PA4063 DUF2796 domain-containing protein in Pseudomonas aeruginosa [Q9HWW5]

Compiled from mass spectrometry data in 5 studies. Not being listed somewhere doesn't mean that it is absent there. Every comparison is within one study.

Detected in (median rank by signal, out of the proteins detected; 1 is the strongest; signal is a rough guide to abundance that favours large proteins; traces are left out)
cultured cells — rank 1500 of 3200 (4 studies, 1100 to 2600)

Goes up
hydrogen peroxide (2 h) vs untreated 2 h control, in Pseudomonas aeruginosa clinical isolate LESB58 grown in cation-adjusted Mueller-Hinton broth: 5.2× (n=4)
analog C01 vs acetonitrile vehicle, in extracellular proteins from Pseudomonas aeruginosa PA14 cultures in minimal medium: 2.1× (n=6)

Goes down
aztreonam (4 h) vs untreated 4 h control, in Pseudomonas aeruginosa clinical isolate LESB58 grown in cation-adjusted Mueller-Hinton broth: 13× (n=4)
carbenicillin (4 h) vs untreated 4 h control, in Pseudomonas aeruginosa clinical isolate LESB58 grown in cation-adjusted Mueller-Hinton broth: 8.9× (n=4)
piperacillin (4 h) vs untreated 4 h control, in Pseudomonas aeruginosa clinical isolate LESB58 grown in cation-adjusted Mueller-Hinton broth: 10× (n=4)